Akkermansia muciniphila Amuc_1385 – Uncharacterized protein

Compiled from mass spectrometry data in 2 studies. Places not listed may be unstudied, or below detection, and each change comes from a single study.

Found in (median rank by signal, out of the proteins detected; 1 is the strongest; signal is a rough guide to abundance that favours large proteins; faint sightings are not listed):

* cultured cells; #800 of 1500 (1 study)

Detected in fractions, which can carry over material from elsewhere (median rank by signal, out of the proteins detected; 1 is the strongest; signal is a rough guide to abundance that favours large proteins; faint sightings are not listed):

* cultured cells, extracellular vesicles; #130 of 1200 (1 study)

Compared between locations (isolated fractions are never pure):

* extracellular vesicles vs EV-free supernatant [secreted fractions of Akkermansia muciniphila culture medium]: 4.9-fold higher (n=3)